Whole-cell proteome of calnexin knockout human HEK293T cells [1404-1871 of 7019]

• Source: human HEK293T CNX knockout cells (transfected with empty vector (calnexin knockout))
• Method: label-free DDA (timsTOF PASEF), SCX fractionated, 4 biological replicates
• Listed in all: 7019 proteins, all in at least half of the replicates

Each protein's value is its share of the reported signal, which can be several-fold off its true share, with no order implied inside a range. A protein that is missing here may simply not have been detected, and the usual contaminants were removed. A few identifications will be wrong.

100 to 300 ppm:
Gene	Protein
AAR2	Protein AAR2 homolog
ABHD10	Palmitoyl-protein thioesterase ABHD10, mitochondrial
ABI2	Abl interactor 2
ACAA1	3-ketoacyl-CoA thiolase, peroxisomal
ACAA2	3-ketoacyl-CoA thiolase, mitochondrial
ACO1	Cytoplasmic aconitate hydratase
ACSL3	Fatty acid CoA ligase Acsl3
ACSL4	Long-chain-fatty-acid--CoA ligase 4
AIP	AH receptor-interacting protein
AK6	Adenylate kinase isoenzyme 6
AKAP12	A-kinase anchor protein 12
ALDH16A1	Aldehyde dehydrogenase family 16 member A1
ALG5	Dolichyl-phosphate beta-glucosyltransferase
ANAPC7	Anaphase-promoting complex subunit 7
ANK3	Ankyrin-3
ANKFY1	Rabankyrin-5
ANXA11	Annexin A11
AP1B1	AP-1 complex subunit beta-1
AP1G1	AP-1 complex subunit gamma-1
APEH	Acylamino-acid-releasing enzyme
AQR	RNA helicase aquarius
ARFIP1	Arfaptin-1
ARHGEF7	Rho guanine nucleotide exchange factor 7
ARID1A	AT-rich interactive domain-containing protein 1A
ARL3	ADP-ribosylation factor-like protein 3
ARMC1	Armadillo repeat-containing protein 1
ARPC5L	Actin-related protein 2/3 complex subunit 5-like protein
ATAD3B	ATPase family AAA domain-containing protein 3B
ATP5MK	ATP synthase F(0) complex subunit k, mitochondrial
ATP6V1E1	V-type proton ATPase subunit E 1
ATPAF2	ATP synthase mitochondrial F1 complex assembly factor 2
ATXN2L	Ataxin-2-like protein
BAG2	BAG family molecular chaperone regulator 2
BAG3	BAG family molecular chaperone regulator 3
BBX	HMG box transcription factor BBX
BLOC1S6	Biogenesis of lysosome-related organelles complex 1 subunit 6
BLVRA	Biliverdin reductase A
BPNT2	Golgi-resident adenosine 3',5'-bisphosphate 3'-phosphatase
BYSL	Bystin
C19orf25	UPF0449 protein C19orf25
C1orf52	UPF0690 protein C1orf52
CAB39	Calcium-binding protein 39
CADM1	Cell adhesion molecule 1
CALD1	Caldesmon
CASC3	Protein CASC3
CCAR1	Cell division cycle and apoptosis regulator protein 1
CCDC43	Coiled-coil domain-containing protein 43
CD276	CD276 antigen
CDC27	Cell division cycle protein 27 homolog
CDKN2AIPNL	CDKN2AIP N-terminal-like protein
CEP43	Centrosomal protein 43
CFDP1	Craniofacial development protein 1
CHD6	Chromodomain-helicase-DNA-binding protein 6
CHMP4A	Charged multivesicular body protein 4a
CISD2	CDGSH iron-sulfur domain-containing protein 2
CKS1B	Cyclin-dependent kinases regulatory subunit 1
CLASP2	CLIP-associating protein 2
CLPP	ATP-dependent Clp protease proteolytic subunit, mitochondrial
CLPX	ATP-dependent clpX-like chaperone, mitochondrial
CNOT1	CCR4-NOT transcription complex subunit 1
COLGALT1	Procollagen galactosyltransferase 1
CORO7	Coronin-7
CPT2	Carnitine O-palmitoyltransferase 2, mitochondrial
CSTF1	Cleavage stimulation factor subunit 1
CSTF2T	Cleavage stimulation factor subunit 2 tau variant
CTH	Cystathionine gamma-lyase
CTNNBL1	Beta-catenin-like protein 1
CTPS2	CTP synthase 2
CTTN	Src substrate cortactin
CUL3	Cullin-3
CUL5	Cullin-5
CWC15	Spliceosome-associated protein CWC15 homolog
CZIB	CXXC motif containing zinc binding protein
DCAF7	DDB1- and CUL4-associated factor 7
DCPS	m7GpppX diphosphatase
DCTN1	Dynactin subunit 1
DCTN4	Dynactin subunit 4
DDAH1	N(G),N(G)-dimethylarginine dimethylaminohydrolase 1
DDX18	ATP-dependent RNA helicase DDX18
DDX41	Probable ATP-dependent RNA helicase DDX41
DDX46	Probable ATP-dependent RNA helicase DDX46
DEGS1	Sphingolipid delta(4)-desaturase DES1
DESI1	Desumoylating isopeptidase 1
DHCR24	Delta(24)-sterol reductase
DHCR7	7-dehydrocholesterol reductase
DHX16	Pre-mRNA-splicing factor ATP-dependent RNA helicase DHX16
DHX29	ATP-dependent RNA helicase DHX29
DIAPH1	Protein diaphanous homolog 1
DNAAF10	Dynein axonemal assembly factor 10
DNAJB11	DnaJ homolog subfamily B member 11
DNAJB6	DnaJ homolog subfamily B member 6
DNAJC11	DnaJ homolog subfamily C member 11
DNM2	Dynamin-2
DNMT1	DNA (cytosine-5)-methyltransferase 1
DOCK4	Dedicator of cytokinesis protein 4
DOHH	Deoxyhypusine hydroxylase
DRG1	Developmentally-regulated GTP-binding protein 1
DTYMK	Thymidylate kinase
DUSP3	Dual specificity protein phosphatase 3
ECD	Protein ecdysoneless homolog
ECHDC1	Ethylmalonyl-CoA decarboxylase
ECI2	Enoyl-CoA delta isomerase 2
EDC3	Enhancer of mRNA-decapping protein 3
EDF1	Endothelial differentiation-related factor 1
EHD1	EH domain-containing protein 1
EIF2AK2	Interferon-induced, double-stranded RNA-activated protein kinase
ELOVL5	Very long chain fatty acid elongase 5
ELP1	Elongator complex protein 1
EMC10	ER membrane protein complex subunit 10
ENO2	Gamma-enolase
ENSA	Alpha-endosulfine
EPB41	Protein 4.1
EPHX1	Epoxide hydrolase 1
ERCC6L	DNA excision repair protein ERCC-6-like
ERLIN2	Erlin-2
ESYT2	Extended synaptotagmin-2
EXOSC10	Exosome complex component 10
FAH	Fumarylacetoacetase
FAM162A	Protein FAM162A
FAM98A	Protein FAM98A
FBXO7	F-box only protein 7
FIS1	Mitochondrial fission 1 protein
FKBP5	Peptidyl-prolyl cis-trans isomerase FKBP5
FLAD1	FAD synthase
FLNC	Filamin-C
FMC1	Protein FMC1 homolog
FNTA	Protein farnesyltransferase/geranylgeranyltransferase type-1 subunit alpha
FOXC1	Forkhead box protein C1
FOXK2	Forkhead box protein K2
FTH1	Ferritin heavy chain
FTO	Alpha-ketoglutarate-dependent dioxygenase FTO
GAPVD1	GTPase-activating protein and VPS9 domain-containing protein 1
GATB	Glutamyl-tRNA(Gln) amidotransferase subunit B, mitochondrial
GATD3	Glutamine amidotransferase-like class 1 domain-containing protein 3, mitochondrial
GCDH	Glutaryl-CoA dehydrogenase, mitochondrial
GCLM	Glutamate--cysteine ligase regulatory subunit
GEMIN4	Gem-associated protein 4
GEMIN5	Gem-associated protein 5
GET3	ATPase GET3
GGA1	ADP-ribosylation factor-binding protein GGA1
GMPPB	Mannose-1-phosphate guanylyltransferase catalytic subunit beta
GNA11	Guanine nucleotide-binding protein subunit alpha-11
GNL1	Guanine nucleotide-binding protein-like 1
GNL3	Guanine nucleotide-binding protein-like 3
GON7	EKC/KEOPS complex subunit GON7
GSK3A	Glycogen synthase kinase-3 alpha
GSK3B	Glycogen synthase kinase-3 beta
GSKIP	GSK3B-interacting protein
GSTM3	Glutathione S-transferase Mu 3
GSTZ1	Maleylacetoacetate isomerase
GTF2F1	General transcription factor IIF subunit 1
GTF3C4	General transcription factor 3C polypeptide 4
GTF3C5	General transcription factor 3C polypeptide 5
GTPBP3	5-taurinomethyluridine-[tRNA] synthase subunit GTPB3, mitochondrial
GYS1	Glycogen [starch] synthase, muscle
H1-3	Histone H1.3
HBS1L	HBS1-like protein
HDHD2	Haloacid dehalogenase-like hydrolase domain-containing protein 2
HEBP2	Heme-binding protein 2
HECTD1	E3 ubiquitin-protein ligase HECTD1
HEXB	Beta-hexosaminidase subunit beta
HEXIM1	Protein HEXIM1
HK2	Hexokinase-2
HMGN5	High mobility group nucleosome-binding domain-containing protein 5
HSPA14	Heat shock 70 kDa protein 14
HSPB1	Heat shock protein beta-1
HSPBP1	Hsp70-binding protein 1
HTT	Huntingtin
IBA57	Iron-sulfur cluster assembly factor IBA57, mitochondrial
IDH2	Isocitrate dehydrogenase [NADP], mitochondrial
IGF2BP3	Insulin-like growth factor 2 mRNA-binding protein 3
IMPA1	Inositol monophosphatase 1
IMPDH1	Inosine-5'-monophosphate dehydrogenase 1
IPO8	Importin-8
IRF2BP2	Interferon regulatory factor 2-binding protein 2
IRGQ	Immunity-related GTPase family Q protein
ISOC1	Isochorismatase domain-containing protein 1
ISYNA1	Inositol-3-phosphate synthase 1
JUP	Junction plakoglobin
KGD4	Alpha-ketoglutarate dehydrogenase component 4
KIF2A	Kinesin-like protein KIF2A
KLC1	Kinesin light chain 1
KPNA6	Importin subunit alpha-7
KYAT3	Kynurenine--oxoglutarate transaminase 3
LAMP2	Lysosome-associated membrane glycoprotein 2
LAMTOR5	Ragulator complex protein LAMTOR5
LARP4	La-related protein 4
LAS1L	Ribosomal biogenesis protein LAS1L
LIN7C	Protein lin-7 homolog C
LLGL1	Lethal(2) giant larvae protein homolog 1
LUC7L	Putative RNA-binding protein Luc7-like 1
LYAR	Cell growth-regulating nucleolar protein
LYPLA2	Acyl-protein thioesterase 2
M6PR	Cation-dependent mannose-6-phosphate receptor
MAGED2	Melanoma-associated antigen D2
MAP2K3	Dual specificity mitogen-activated protein kinase kinase 3
MAZ	Myc-associated zinc finger protein
MBD3	Methyl-CpG-binding domain protein 3
MCAT	Malonyl-CoA-acyl carrier protein transacylase, mitochondrial
MCCC2	Methylcrotonoyl-CoA carboxylase beta chain, mitochondrial
MCMBP	Mini-chromosome maintenance complex-binding protein
ME1	NADP-dependent malic enzyme
MED15	Mediator of RNA polymerase II transcription subunit 15
MED4	Mediator of RNA polymerase II transcription subunit 4
MEPCE	7SK snRNA methylphosphate capping enzyme
MESD	LRP chaperone MESD
MGME1	Mitochondrial genome maintenance exonuclease 1
MIEN1	Migration and invasion enhancer 1
MIX23	Protein MIX23
MLLT11	Protein AF1q
MMUT	Methylmalonyl-CoA mutase, mitochondrial
MOGS	Mannosyl-oligosaccharide glucosidase
MPP1	55 kDa erythrocyte membrane protein
MRE11	Double-strand break repair protein MRE11
MRFAP1	MORF4 family-associated protein 1
MRPL2	Large ribosomal subunit protein uL2m
MRPL24	Large ribosomal subunit protein uL24m
MRPL32	Large ribosomal subunit protein bL32m
MRPL39	Large ribosomal subunit protein mL39
MRPL4	Large ribosomal subunit protein uL4m
MRPL40	Large ribosomal subunit protein mL40
MRPL49	Large ribosomal subunit protein mL49
MRPS14	Small ribosomal subunit protein uS14m
MRPS18B	Small ribosomal subunit protein mS40
MRPS22	Small ribosomal subunit protein mS22
MRPS25	Small ribosomal subunit protein mS25
MRPS27	Small ribosomal subunit protein mS27
MRPS9	Small ribosomal subunit protein uS9m
MSANTD4	Myb/SANT-like DNA-binding domain-containing protein 4
MSTO1	Protein misato homolog 1
MTARC1	Mitochondrial amidoxime-reducing component 1
MYO6	Unconventional myosin-VI
NAF1	H/ACA ribonucleoprotein complex non-core subunit NAF1
NAPA	Alpha-soluble NSF attachment protein
NCAPG	Condensin complex subunit 3
NCAPH	Condensin complex subunit 2
NCDN	Neurochondrin
NDRG3	Protein NDRG3
NDUFA10	NADH dehydrogenase [ubiquinone] 1 alpha subcomplex subunit 10, mitochondrial
NDUFA11	NADH dehydrogenase [ubiquinone] 1 alpha subcomplex subunit 11
NDUFA4	Cytochrome c oxidase subunit NDUFA4
NDUFA8	NADH dehydrogenase [ubiquinone] 1 alpha subcomplex subunit 8
NDUFA9	NADH dehydrogenase [ubiquinone] 1 alpha subcomplex subunit 9, mitochondrial
NDUFAF3	NADH dehydrogenase [ubiquinone] 1 alpha subcomplex assembly factor 3
NDUFB10	NADH dehydrogenase [ubiquinone] 1 beta subcomplex subunit 10
NDUFB4	NADH dehydrogenase [ubiquinone] 1 beta subcomplex subunit 4
NDUFB9	NADH dehydrogenase [ubiquinone] 1 beta subcomplex subunit 9
NDUFS3	NADH dehydrogenase [ubiquinone] iron-sulfur protein 3, mitochondrial
NDUFV2	NADH dehydrogenase [ubiquinone] flavoprotein 2, mitochondrial
NEFM	Neurofilament medium polypeptide
NEK9	Serine/threonine-protein kinase Nek9
NELFB	Negative elongation factor B
NELFE	Negative elongation factor E
NHLRC2	NHL repeat-containing protein 2
NIPSNAP1	Protein NipSnap homolog 1
NMD3	60S ribosomal export protein NMD3
NNT	NAD(P) transhydrogenase, mitochondrial
NOL9	Polynucleotide 5'-hydroxyl-kinase NOL9
NOP58	Nucleolar protein 58
NPC2	NPC intracellular cholesterol transporter 2
NRBP1	Nuclear receptor-binding protein
NUCB1	Nucleobindin-1
NUCB2	Nucleobindin-2
NUDCD2	NudC domain-containing protein 2
NUDT16	U8 snoRNA-decapping enzyme
NUFIP2	FMR1-interacting protein NUFIP2
NUP133	Nuclear pore complex protein Nup133
NUP205	Nuclear pore complex protein Nup205
NUP214	Nuclear pore complex protein Nup214
NUP35	Nucleoporin NUP35
NUP37	Nucleoporin Nup37
NUP43	Nucleoporin Nup43
NUP88	Nuclear pore complex protein Nup88
NVL	Nuclear valosin-containing protein-like
NXN	Nucleoredoxin
OGA	Protein O-GlcNAcase
OGT	UDP-N-acetylglucosamine--peptide N-acetylglucosaminyltransferase 110 kDa subunit
OPA1	Dynamin-like GTPase OPA1, mitochondrial
OTUD6B	Deubiquitinase OTUD6B
OXCT1	Succinyl-CoA:3-ketoacid coenzyme A transferase 1, mitochondrial
PACSIN2	Protein kinase C and casein kinase substrate in neurons protein 2
PAIP1	Polyadenylate-binding protein-interacting protein 1
PAIP2	Polyadenylate-binding protein-interacting protein 2
PAK2	Serine/threonine-protein kinase PAK 2
PAK4	Serine/threonine-protein kinase PAK 4
PAPSS1	Bifunctional 3'-phosphoadenosine 5'-phosphosulfate synthase 1
PBK	Lymphokine-activated killer T-cell-originated protein kinase
PDE12	2',5'-phosphodiesterase 12
PDLIM5	PDZ and LIM domain protein 5
PDS5A	Sister chromatid cohesion protein PDS5 homolog A
PEA15	Astrocytic phosphoprotein PEA-15
PEX19	Peroxisomal biogenesis factor 19
PFDN1	Prefoldin subunit 1
PFKP	ATP-dependent 6-phosphofructokinase, platelet type
PGRMC2	Membrane-associated progesterone receptor component 2
PHF5A	PHD finger-like domain-containing protein 5A
PIGS	GPI-anchor transamidase component PIGS
PIGU	GPI-anchor transamidase component PIGU
PIH1D1	PIH1 domain-containing protein 1
PITHD1	PITH domain-containing protein 1
PITRM1	Presequence protease, mitochondrial
PLCG1	1-phosphatidylinositol 4,5-bisphosphate phosphodiesterase gamma-1
PLK1	Serine/threonine-protein kinase PLK1
PLRG1	Pleiotropic regulator 1
PLS1	Plastin-1
PNN	Pinin
POFUT1	GDP-fucose protein O-fucosyltransferase 1
POLA1	DNA polymerase alpha catalytic subunit
POLDIP3	Polymerase delta-interacting protein 3
POLR1B	DNA-directed RNA polymerase I subunit RPA2
POLR2D	DNA-directed RNA polymerase II subunit RPB4
PPFIBP1	Liprin-beta-1
PPP1R10	Serine/threonine-protein phosphatase 1 regulatory subunit 10
PPP2R1B	Serine/threonine-protein phosphatase 2A 65 kDa regulatory subunit A beta isoform
PPP2R3A	Serine/threonine-protein phosphatase 2A regulatory subunit B'' subunit alpha
PPT1	Palmitoyl-protein thioesterase 1
PQBP1	Polyglutamine-binding protein 1
PRAF2	PRA1 family protein 2
PRIM1	DNA primase small subunit
PRKAR1A	cAMP-dependent protein kinase type I-alpha regulatory subunit
PRMT3	Protein arginine N-methyltransferase 3
PRPF3	U4/U6 small nuclear ribonucleoprotein Prp3
PRPF31	U4/U6 small nuclear ribonucleoprotein Prp31
PRPF4	U4/U6 small nuclear ribonucleoprotein Prp4
PRPF6	Pre-mRNA-processing factor 6
PRUNE1	Exopolyphosphatase PRUNE1
PSAP	Prosaposin
PSME1	Proteasome activator complex subunit 1
PTCD3	Small ribosomal subunit protein mS39
PTGES2	Prostaglandin E synthase 2
PUM1	Pumilio homolog 1
PYCR1	Pyrroline-5-carboxylate reductase 1, mitochondrial
QNG1	Queuosine 5'-phosphate N-glycosylase/hydrolase
QRICH1	Transcriptional regulator QRICH1
RAB3GAP1	Rab3 GTPase-activating protein catalytic subunit
RAB3GAP2	Rab3 GTPase-activating protein non-catalytic subunit
RAB4A	Ras-related protein Rab-4A
RAB5A	Ras-related protein Rab-5A
RAB6A	Ras-related protein Rab-6A
RABL3	Rab-like protein 3
RAC1/RAC2	Ras-related C3 botulinum toxin substrate 1
RANBP2	E3 SUMO-protein ligase RanBP2
RAVER1	Ribonucleoprotein PTB-binding 1
RBM12	RNA-binding protein 12
RBM22	Pre-mRNA-splicing factor RBM22
RBM25	RNA-binding protein 25
RBM27	RNA-binding protein 27
RBM4	RNA-binding protein 4
RBM42	RNA-binding protein 42
RDH11	Retinol dehydrogenase 11
RFC2	Replication factor C subunit 2
RFC4	Replication factor C subunit 4
RFK	Riboflavin kinase
RIMOC1	RAB7A-interacting MON1-CCZ1 complex subunit 1
RLIG1	RNA ligase 1
RNASEH2B	Ribonuclease H2 subunit B
RNASEH2C	Ribonuclease H2 subunit C
RNF2	E3 ubiquitin-protein ligase RING2
RPE	Ribulose-phosphate 3-epimerase
RPIA	Ribose-5-phosphate isomerase
RPRD1A	Regulation of nuclear pre-mRNA domain-containing protein 1A
RRP1B	Ribosomal RNA processing protein 1 homolog B
RSRC2	Arginine/serine-rich coiled-coil protein 2
RTCA	RNA 3'-terminal phosphate cyclase
SAMM50	Sorting and assembly machinery component 50 homolog
SCAF4	SR-related and CTD-associated factor 4
SCAF8	SR-related and CTD-associated factor 8
SCLY	Selenocysteine lyase
SCRIB	Protein scribble homolog
SCYL2	SCY1-like protein 2
SDCBP	Syntenin-1
SEPTIN9	Septin-9
SETDB1	Histone-lysine N-methyltransferase SETDB1
SF3B5	Splicing factor 3B subunit 5
SH3BGRL	Adapter SH3BGRL
SH3BGRL3	SH3 domain-binding glutamic acid-rich-like protein 3
SH3GLB1	Endophilin-B1
SLC25A10	Mitochondrial dicarboxylate carrier
SLC4A1AP	Kanadaptin
SLC7A1	High affinity cationic amino acid transporter 1
SMAD4	Mothers against decapentaplegic homolog 4
SMARCD2	SWI/SNF-related matrix-associated actin-dependent regulator of chromatin subfamily D member 2
SMNDC1	Survival of motor neuron-related-splicing factor 30
SMTN	Smoothelin
SNX3	Sorting nexin-3
SPEN	Msx2-interacting protein
SPR	Sepiapterin reductase
SPTLC1	Serine palmitoyltransferase 1
SPTLC2	Serine palmitoyltransferase 2
SRP19	Signal recognition particle 19 kDa protein
SRSF5	Serine/arginine-rich splicing factor 5
SRSF6	Serine/arginine-rich splicing factor 6
SSU72	RNA polymerase II subunit A C-terminal domain phosphatase SSU72
STAT3	Signal transducer and activator of transcription 3
STX12	Syntaxin-12
STXBP1	Syntaxin-binding protein 1
SUCLA2	Succinate--CoA ligase [ADP-forming] subunit beta, mitochondrial
SUPT6H	Transcription elongation factor SPT6
SYMPK	Symplekin
TBC1D13	TBC1 domain family member 13
TBCD	Tubulin-specific chaperone D
TBL2	Transducin beta-like protein 2
TES	Testin
TEX10	Testis-expressed protein 10
THOC1	THO complex subunit 1
THOC2	THO complex subunit 2
THOC5	THO complex subunit 5
THOP1	Thimet oligopeptidase
THRAP3	Thyroid hormone receptor-associated protein 3
THUMPD1	THUMP domain-containing protein 1
THUMPD3	tRNA (guanine(6)-N(2))-methyltransferase THUMP3
THYN1	Thymocyte nuclear protein 1
TIA1	Cytotoxic granule associated RNA binding protein TIA1
TIAL1	Nucleolysin TIAR
TIGAR	Fructose-2,6-bisphosphatase TIGAR
TIMM44	Mitochondrial import inner membrane translocase subunit TIM44
TK1	Thymidine kinase, cytosolic
TMED5	Transmembrane emp24 domain-containing protein 5
TMED7	Transmembrane emp24 domain-containing protein 7
TMX3	Protein disulfide-isomerase TMX3
TNPO3	Transportin-3
TOM1L2	TOM1-like protein 2
TPP2	Tripeptidyl-peptidase 2
TRIP6	Thyroid receptor-interacting protein 6
TSKS	Testis-specific serine kinase substrate
TSR1	Pre-rRNA-processing protein TSR1 homolog
TTN	Titin
TUBB2B	Tubulin beta-2B chain
TUBB4B	Tubulin beta-4B chain
TUFT1	Tuftelin
TXLNG	Gamma-taxilin
TXNDC12	Thioredoxin domain-containing protein 12
TXNL1	Thioredoxin-like protein 1
U2SURP	U2 snRNP-associated SURP motif-containing protein
UBE2Q1	Ubiquitin-conjugating enzyme E2 Q1
UBE2T	Ubiquitin-conjugating enzyme E2 T
UBLCP1	Ubiquitin-like domain-containing CTD phosphatase 1
UBQLN2	Ubiquilin-2
UBQLN4	Ubiquilin-4
UFD1	Ubiquitin recognition factor in ER-associated degradation protein 1
UFL1	E3 UFM1-protein ligase 1
UGDH	UDP-glucose 6-dehydrogenase
UNC45A	Protein unc-45 homolog A
USO1	General vesicular transport factor p115
USP10	Ubiquitin carboxyl-terminal hydrolase 10
USP15	Ubiquitin carboxyl-terminal hydrolase 15
USP19	Ubiquitin carboxyl-terminal hydrolase 19
USP22	Ubiquitin carboxyl-terminal hydrolase 22
USP48	Ubiquitin carboxyl-terminal hydrolase 48
UTP20	Small subunit processome component 20 homolog
VAMP7	Vesicle-associated membrane protein 7
VMP1	Vacuole membrane protein 1
VPS25	Vacuolar protein-sorting-associated protein 25
VPS35	Vacuolar protein sorting-associated protein 35
WDR12	Ribosome biogenesis protein WDR12
WDR5	WD repeat-containing protein 5
WDR6	tRNA (34-2'-O)-methyltransferase regulator WDR6
WNK1	Serine/threonine-protein kinase WNK1
WRN	Bifunctional 3'-5' exonuclease/ATP-dependent helicase WRN
XRCC1	DNA repair protein XRCC1
YARS2	Tyrosine--tRNA ligase, mitochondrial
YME1L1	ATP-dependent zinc metalloprotease YME1L1
YOD1	Ubiquitin thioesterase OTU1
ZC3H14	Zinc finger CCCH domain-containing protein 14
ZFP62	Zinc finger protein 62 homolog
ZFR	Zinc finger RNA-binding protein
ZNF428	Zinc finger protein 428
ZSWIM6	Zinc finger SWIM domain-containing protein 6